**Tc00.1047053506925.70 (Epsin, putative), Trypanosoma cruzi**

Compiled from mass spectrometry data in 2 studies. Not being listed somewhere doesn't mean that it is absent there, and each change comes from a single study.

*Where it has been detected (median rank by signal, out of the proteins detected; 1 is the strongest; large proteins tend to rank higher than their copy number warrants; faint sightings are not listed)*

- amastigotes	#1100 of 4700 (1 study)
- trypomastigotes	#1100 of 3400 (1 study)
- epimastigotes	#1700 of 7500 (1 study)
- cultured cells	#1200 of 1900 (1 study)